Title: NCU00519 – Ribulose-phosphate 3-epimerase in Neurospora crassa

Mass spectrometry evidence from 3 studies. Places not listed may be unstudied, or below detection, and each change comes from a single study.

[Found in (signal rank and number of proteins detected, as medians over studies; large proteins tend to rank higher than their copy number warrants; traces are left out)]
* cultured cells  no. 800 of 3200 (2 studies, 590 to 1000)
* mycelium  no. 1400 of 3600 (1 study)
* conidia  no. 1600 of 3600 (1 study)